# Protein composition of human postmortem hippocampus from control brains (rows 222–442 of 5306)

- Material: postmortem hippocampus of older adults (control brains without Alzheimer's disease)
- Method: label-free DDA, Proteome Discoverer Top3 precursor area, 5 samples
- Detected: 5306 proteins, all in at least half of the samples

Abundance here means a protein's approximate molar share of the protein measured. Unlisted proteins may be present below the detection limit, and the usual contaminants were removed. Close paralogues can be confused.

- GNB2 – Guanine nucleotide-binding protein G(I)/G(S)/G(T) subunit beta-2 [P62879] — 0.077%
- COX5A – Cytochrome c oxidase subunit 5A, mitochondrial [P20674] — 0.077%
- SIRT2 – NAD-dependent protein deacetylase sirtuin-2 [Q8IXJ6] — 0.077%
- SYNGR3 – Synaptogyrin-3 [O43761] — 0.076%
- NHERF1 – Na(+)/H(+) exchange regulatory cofactor NHE-RF1 [O14745] — 0.076%
- RNH1 – Ribonuclease inhibitor [P13489] — 0.076%
- RPL3 – Large ribosomal subunit protein uL3 [P39023] — 0.076%
- CCT2 – T-complex protein 1 subunit beta [P78371] — 0.075%
- FLOT1 – Flotillin-1 [O75955] — 0.075%
- MIF – Macrophage migration inhibitory factor [P14174] — 0.075%
- PRKCA – Protein kinase C alpha type [P17252] — 0.075%
- IDH3A – Isocitrate dehydrogenase [NAD] subunit alpha, mitochondrial [P50213] — 0.075%
- EZR – Ezrin [P15311] — 0.074%
- CAP2 – Adenylyl cyclase-associated protein 2 [P40123] — 0.074%
- PPP2R1A – Serine/threonine-protein phosphatase 2A 65 kDa regulatory subunit A alpha isoform [P30153] — 0.074%
- HSPG2 – Basement membrane-specific heparan sulfate proteoglycan core protein [P98160] — 0.073%
- CCT3 – T-complex protein 1 subunit gamma [P49368] — 0.073%
- PHGDH – D-3-phosphoglycerate dehydrogenase [O43175] — 0.073%
- PSAT1 – Phosphoserine aminotransferase [Q9Y617] — 0.073%
- MGST3 – Glutathione S-transferase 3, mitochondrial [O14880] — 0.072%
- ACTN1 – Alpha-actinin-1 [P12814] — 0.072%
- GPM6A – Neuronal membrane glycoprotein M6-a [P51674] — 0.072%
- HINT1 – Adenosine 5'-monophosphoramidase HINT1 [P49773] — 0.072%
- NIPSNAP2 – Protein NipSnap homolog 2 [O75323] — 0.072%
- AK1 – Adenylate kinase isoenzyme 1 [P00568] — 0.072%
- HSPB1 – Heat shock protein beta-1 [P04792] — 0.072%
- RAB10 – Ras-related protein Rab-10 [P61026] — 0.072%
- CRYM – Ketimine reductase mu-crystallin [Q14894] — 0.071%
- CPNE6 – Copine-6 [O95741] — 0.071%
- ADD3 – Gamma-adducin [Q9UEY8] — 0.071%
- ATP8A1 – Phospholipid-transporting ATPase IA [Q9Y2Q0] — 0.07%
- ANK2 – Ankyrin-2 [Q01484] — 0.07%
- USP5 – Ubiquitin carboxyl-terminal hydrolase 5 [P45974] — 0.069%
- CAND1 – Cullin-associated NEDD8-dissociated protein 1 [Q86VP6] — 0.069%
- NDUFA9 – NADH dehydrogenase [ubiquinone] 1 alpha subcomplex subunit 9, mitochondrial [Q16795] — 0.069%
- NAPB – Beta-soluble NSF attachment protein [Q9H115] — 0.069%
- HUWE1 – E3 ubiquitin-protein ligase HUWE1 [Q7Z6Z7] — 0.069%
- ATP2B4 – Plasma membrane calcium-transporting ATPase 4 [P23634] — 0.068%
- CLTB – Clathrin light chain B [P09497] — 0.068%
- IDH3G – Isocitrate dehydrogenase [NAD] subunit gamma, mitochondrial [P51553] — 0.068%
- CHCHD3 – MICOS complex subunit MIC19 [Q9NX63] — 0.067%
- ATP6V1C1 – V-type proton ATPase subunit C 1 [P21283] — 0.067%
- WDR77 – Methylosome protein WDR77 [Q9BQA1] — 0.067%
- ARPC4 – Actin-related protein 2/3 complex subunit 4 [P59998] — 0.067%
- HSPA5 – Endoplasmic reticulum chaperone BiP [P11021] — 0.066%
- PARK7 – Parkinson disease protein 7 [Q99497] — 0.066%
- DLD – Dihydrolipoyl dehydrogenase, mitochondrial [P09622] — 0.066%
- WDR1 – WD repeat-containing protein 1 [O75083] — 0.066%
- MATR3 – Matrin-3 [P43243] — 0.065%
- HSP90AB1 – Heat shock protein HSP 90-beta [P08238] — 0.065%
- GDA – Guanine deaminase [Q9Y2T3] — 0.064%
- SARS1 – Serine--tRNA ligase, cytoplasmic [P49591] — 0.064%
- AP2S1 – AP-2 complex subunit sigma [P53680] — 0.064%
- JPH3 – Junctophilin-3 [Q8WXH2] — 0.064%
- PDXP – Chronophin [Q96GD0] — 0.064%
- PFKL – ATP-dependent 6-phosphofructokinase, liver type [P17858] — 0.063%
- PGM2L1 – Glucose 1,6-bisphosphate synthase [Q6PCE3] — 0.063%
- SH3BGRL3 – SH3 domain-binding glutamic acid-rich-like protein 3 [Q9H299] — 0.063%
- RGS7BP – Regulator of G-protein signaling 7-binding protein [Q6MZT1] — 0.062%
- SEPTIN9 – Septin-9 [Q9UHD8] — 0.062%
- PFN2 – Profilin-2 [P35080] — 0.062%
- TF – Serotransferrin [P02787] — 0.062%
- STMN1 – Stathmin [P16949] — 0.062%
- PC – Pyruvate carboxylase, mitochondrial [P11498] — 0.062%
- DLG4 – Disks large homolog 4 [P78352] — 0.061%
- CCT4 – T-complex protein 1 subunit delta [P50991] — 0.061%
- AARS1 – Alanine--tRNA ligase, cytoplasmic [P49588] — 0.061%
- NDUFS2 – NADH dehydrogenase [ubiquinone] iron-sulfur protein 2, mitochondrial [O75306] — 0.061%
- COL1A2 – Collagen alpha-2(I) chain [P08123] — 0.061%
- ALDH9A1 – 4-trimethylaminobutyraldehyde dehydrogenase [P49189] — 0.061%
- GLS – Glutaminase kidney isoform, mitochondrial [O94925] — 0.06%
- CAPN1 – Calpain-1 catalytic subunit [P07384] — 0.06%
- RAN – GTP-binding nuclear protein Ran [P62826] — 0.059%
- CTNNB1 – Catenin beta-1 [P35222] — 0.059%
- GSTM3 – Glutathione S-transferase Mu 3 [P21266] — 0.059%
- LMNB2 – Lamin-B2 [Q03252] — 0.059%
- SAMM50 – Sorting and assembly machinery component 50 homolog [Q9Y512] — 0.059%
- BAIAP3 – BAI1-associated protein 3 [O94812] — 0.058%
- NPTX1 – Neuronal pentraxin-1 [Q15818] — 0.058%
- HSPA12A – Heat shock 70 kDa protein 12A [O43301] — 0.058%
- PPP3CB – Serine/threonine-protein phosphatase 2B catalytic subunit beta isoform [P16298] — 0.058%
- CACNA2D1 – Voltage-dependent calcium channel subunit alpha-2/delta-1 [P54289] — 0.058%
- OPCML – Opioid-binding protein/cell adhesion molecule [Q14982] — 0.057%
- SELENBP1 – Methanethiol oxidase [Q13228] — 0.057%
- ATP2B1 – Plasma membrane calcium-transporting ATPase 1 [P20020] — 0.057%
- ETFB – Electron transfer flavoprotein subunit beta [P38117] — 0.057%
- STIP1 – Stress-induced-phosphoprotein 1 [P31948] — 0.057%
- AKR7A2 – Aflatoxin B1 aldehyde reductase member 2 [O43488] — 0.057%
- CTNND2 – Catenin delta-2 [Q9UQB3] — 0.057%
- DMXL2 – DmX-like protein 2 [Q8TDJ6] — 0.056%
- PPP2CB – Serine/threonine-protein phosphatase 2A catalytic subunit beta isoform [P62714] — 0.056%
- PTPN23 – Tyrosine-protein phosphatase non-receptor type 23 [Q9H3S7] — 0.056%
- APEH – Acylamino-acid-releasing enzyme [P13798] — 0.056%
- SIRPA – Tyrosine-protein phosphatase non-receptor type substrate 1 [P78324] — 0.056%
- NDUFA12 – NADH dehydrogenase [ubiquinone] 1 alpha subcomplex subunit 12 [Q9UI09] — 0.056%
- HADHA – Trifunctional enzyme subunit alpha, mitochondrial [P40939] — 0.056%
- ARPC2 – Actin-related protein 2/3 complex subunit 2 [O15144] — 0.055%
- UQCRH – Cytochrome b-c1 complex subunit 6, mitochondrial [P07919] — 0.055%
- THAP4 – Peroxynitrite isomerase THAP4 [Q8WY91] — 0.055%
- ATP1A1 – Sodium/potassium-transporting ATPase subunit alpha-1 [P05023] — 0.055%
- CADM3 – Cell adhesion molecule 3 [Q8N126] — 0.055%
- VCL – Vinculin [P18206] — 0.054%
- NIPSNAP1 – Protein NipSnap homolog 1 [Q9BPW8] — 0.054%
- SSBP1 – Single-stranded DNA-binding protein, mitochondrial [Q04837] — 0.054%
- EPHX1 – Epoxide hydrolase 1 [P07099] — 0.054%
- SBF1 – Myotubularin-related protein 5 [O95248] — 0.054%
- ATP5PO – ATP synthase peripheral stalk subunit OSCP, mitochondrial [P48047] — 0.054%
- MTCH2 – Mitochondrial carrier homolog 2 [Q9Y6C9] — 0.053%
- EEF2 – Elongation factor 2 [P13639] — 0.053%
- HADHB – Trifunctional enzyme subunit beta, mitochondrial [P55084] — 0.053%
- TPP1 – Tripeptidyl-peptidase 1 [O14773] — 0.053%
- DHX9 – ATP-dependent RNA helicase A [Q08211] — 0.053%
- HNRNPU – Heterogeneous nuclear ribonucleoprotein U [Q00839] — 0.053%
- RPS4Y1 – Small ribosomal subunit protein eS4, Y isoform 1 [P22090] — 0.053%
- CCT6A – T-complex protein 1 subunit zeta [P40227] — 0.052%
- SYNPR – Synaptoporin [Q8TBG9] — 0.052%
- RPS6KA2 – Ribosomal protein S6 kinase alpha-2 [Q15349] — 0.052%
- HAPLN1 – Hyaluronan and proteoglycan link protein 1 [P10915] — 0.052%
- ALDH4A1 – Delta-1-pyrroline-5-carboxylate dehydrogenase, mitochondrial [P30038] — 0.051%
- NDUFB5 – NADH dehydrogenase [ubiquinone] 1 beta subcomplex subunit 5, mitochondrial [O43674] — 0.051%
- PRKAR2B – cAMP-dependent protein kinase type II-beta regulatory subunit [P31323] — 0.051%
- SCAI – Protein SCAI [Q8N9R8] — 0.051%
- H2AC4 – Histone H2A type 1-B/E [P04908] — 0.051%
- SLC3A2 – Amino acid transporter heavy chain SLC3A2 [P08195] — 0.051%
- NDUFA13 – NADH dehydrogenase [ubiquinone] 1 alpha subcomplex subunit 13 [Q9P0J0] — 0.05%
- FH – Fumarate hydratase, mitochondrial [P07954] — 0.05%
- ATP6V0D1 – V-type proton ATPase subunit d 1 [P61421] — 0.05%
- COX5B – Cytochrome c oxidase subunit 5B, mitochondrial [P10606] — 0.05%
- MYH14 – Myosin-14 [Q7Z406] — 0.05%
- PTPRZ1 – Receptor-type tyrosine-protein phosphatase zeta [P23471] — 0.049%
- LRP1 – Prolow-density lipoprotein receptor-related protein 1 [Q07954] — 0.049%
- TNC – Tenascin [P24821] — 0.049%
- TRAP1 – Heat shock protein 75 kDa, mitochondrial [Q12931] — 0.049%
- VPS35 – Vacuolar protein sorting-associated protein 35 [Q96QK1] — 0.049%
- FLOT2 – Flotillin-2 [Q14254] — 0.049%
- PLLP – Plasmolipin [Q9Y342] — 0.048%
- PCYT2 – Ethanolamine-phosphate cytidylyltransferase [Q99447] — 0.048%
- HAGH – Hydroxyacylglutathione hydrolase, mitochondrial [Q16775] — 0.048%
- ANXA7 – Annexin A7 [P20073] — 0.048%
- NRCAM – Neuronal cell adhesion molecule [Q92823] — 0.048%
- GNAI1 – Guanine nucleotide-binding protein G(i) subunit alpha-1 [P63096] — 0.047%
- RAB2A – Ras-related protein Rab-2A [P61019] — 0.047%
- DLST – Dihydrolipoyllysine-residue succinyltransferase component of 2-oxoglutarate dehydrogenase complex, mitochondrial [P36957] — 0.047%
- CCT7 – T-complex protein 1 subunit eta [Q99832] — 0.047%
- ACTR3 – Actin-related protein 3 [P61158] — 0.047%
- NCAM2 – Neural cell adhesion molecule 2 [O15394] — 0.047%
- PPIB – Peptidyl-prolyl cis-trans isomerase B [P23284] — 0.047%
- LGALS1 – Galectin-1 [P09382] — 0.046%
- TMOD2 – Tropomodulin-2 [Q9NZR1] — 0.046%
- OGDH – 2-oxoglutarate dehydrogenase complex component E1 [Q02218] — 0.046%
- IQSEC1 – IQ motif and SEC7 domain-containing protein 1 [Q6DN90] — 0.046%
- HNRNPM – Heterogeneous nuclear ribonucleoprotein M [P52272] — 0.046%
- SEC14L2 – SEC14-like protein 2 [O76054] — 0.046%
- SCRN1 – Secernin-1 [Q12765] — 0.045%
- PDXK – Pyridoxal kinase [O00764] — 0.045%
- FGA – Fibrinogen alpha chain [P02671] — 0.045%
- RAC1 – Ras-related C3 botulinum toxin substrate 1 [P63000] — 0.045%
- LANCL1 – Glutathione S-transferase LANCL1 [O43813] — 0.044%
- CAPZA2 – F-actin-capping protein subunit alpha-2 [P47755] — 0.044%
- PHYHIP – Phytanoyl-CoA hydroxylase-interacting protein [Q92561] — 0.044%
- NEGR1 – Neuronal growth regulator 1 [Q7Z3B1] — 0.044%
- METAP2 – Methionine aminopeptidase 2 [P50579] — 0.044%
- TBCD – Tubulin-specific chaperone D [Q9BTW9] — 0.044%
- ATP6V1G2 – V-type proton ATPase subunit G 2 [O95670] — 0.044%
- RAB7A – Ras-related protein Rab-7a [P51149] — 0.044%
- ATP5ME – ATP synthase F(0) complex subunit e, mitochondrial [P56385] — 0.044%
- ATP6AP1 – V-type proton ATPase subunit S1 [Q15904] — 0.043%
- PGM1 – Phosphoglucomutase-1 [P36871] — 0.043%
- PRRT2 – Proline-rich transmembrane protein 2 [Q7Z6L0] — 0.043%
- BLVRB – Flavin reductase (NADPH) [P30043] — 0.043%
- HSPA4 – Heat shock 70 kDa protein 4 [P34932] — 0.043%
- PDHB – Pyruvate dehydrogenase E1 component subunit beta, mitochondrial [P11177] — 0.043%
- ATP5F1E – ATP synthase F(1) complex subunit epsilon, mitochondrial [P56381] — 0.043%
- KPNB1 – Importin subunit beta-1 [Q14974] — 0.043%
- PPP1R7 – Protein phosphatase 1 regulatory subunit 7 [Q15435] — 0.043%
- PTK2B – Protein-tyrosine kinase 2-beta [Q14289] — 0.043%
- MYO18A – Unconventional myosin-XVIIIa [Q92614] — 0.043%
- TLN1 – Talin-1 [Q9Y490] — 0.043%
- SLC4A4 – Electrogenic sodium bicarbonate cotransporter 1 [Q9Y6R1] — 0.043%
- RABGAP1 – Rab GTPase-activating protein 1 [Q9Y3P9] — 0.043%
- DLAT – Dihydrolipoyllysine-residue acetyltransferase component of pyruvate dehydrogenase complex, mitochondrial [P10515] — 0.043%
- RYR2 – Ryanodine receptor 2 [Q92736] — 0.043%
- SFXN3 – Sideroflexin-3 [Q9BWM7] — 0.043%
- LLGL1 – Lethal(2) giant larvae protein homolog 1 [Q15334] — 0.043%
- RALA – Ras-related protein Ral-A [P11233] — 0.043%
- DST – Dystonin [Q03001] — 0.043%
- DIAPH2 – Protein diaphanous homolog 2 [O60879] — 0.043%
- SFPQ – Splicing factor, proline- and glutamine-rich [P23246] — 0.042%
- RDX – Radixin [P35241] — 0.042%
- PLCB1 – 1-phosphatidylinositol 4,5-bisphosphate phosphodiesterase beta-1 [Q9NQ66] — 0.042%
- CRACDL – CRACD-like protein [Q6NV74] — 0.042%
- TAGLN3 – Transgelin-3 [Q9UI15] — 0.042%
- CTTN – Src substrate cortactin [Q14247] — 0.042%
- PPFIA3 – Liprin-alpha-3 [O75145] — 0.042%
- CNDP2 – Cytosolic non-specific dipeptidase [Q96KP4] — 0.042%
- EIF3A – Eukaryotic translation initiation factor 3 subunit A [Q14152] — 0.042%
- FARSB – Phenylalanine--tRNA ligase beta subunit [Q9NSD9] — 0.042%
- TSPAN7 – Tetraspanin-7 [P41732] — 0.042%
- RPS9 – Small ribosomal subunit protein uS4 [P46781] — 0.041%
- SNAP25 – Synaptosomal-associated protein 25 [P60880] — 0.041%
- FGB – Fibrinogen beta chain [P02675] — 0.041%
- ATP5F1C – ATP synthase F(1) complex subunit gamma, mitochondrial [P36542] — 0.041%
- CFL1 – Cofilin-1 [P23528] — 0.041%
- CUL3 – Cullin-3 [Q13618] — 0.041%
- NARS1 – Asparagine--tRNA ligase, cytoplasmic [O43776] — 0.041%
- NDUFB4 – NADH dehydrogenase [ubiquinone] 1 beta subcomplex subunit 4 [O95168] — 0.041%
- SRCIN1 – SRC kinase signaling inhibitor 1 [Q9C0H9] — 0.041%
- L1CAM – Neural cell adhesion molecule L1 [P32004] — 0.041%
- VAMP2 – Vesicle-associated membrane protein 2 [P63027] — 0.041%
- GATD3B – Glutamine amidotransferase-like class 1 domain-containing protein 3B, mitochondrial [A0A0B4J2D5] — 0.041%
- AGAP3 – Arf-GAP with GTPase, ANK repeat and PH domain-containing protein 3 [Q96P47] — 0.041%
- EEF1G – Elongation factor 1-gamma [P26641] — 0.041%
- TPPP3 – Tubulin polymerization-promoting protein family member 3 [Q9BW30] — 0.04%
- PCDH1 – Protocadherin-1 [Q08174] — 0.04%
- CLU – Clusterin [P10909] — 0.04%
- RPL10 – Large ribosomal subunit protein uL16 [P27635] — 0.04%
- NDUFB10 – NADH dehydrogenase [ubiquinone] 1 beta subcomplex subunit 10 [O96000] — 0.04%
- CCT5 – T-complex protein 1 subunit epsilon [P48643] — 0.04%
- CYB5R3 – NADH-cytochrome b5 reductase 3 [P00387] — 0.04%
- ACTR3B – Actin-related protein 3B [Q9P1U1] — 0.04%
- NDRG2 – Protein NDRG2 [Q9UN36] — 0.039%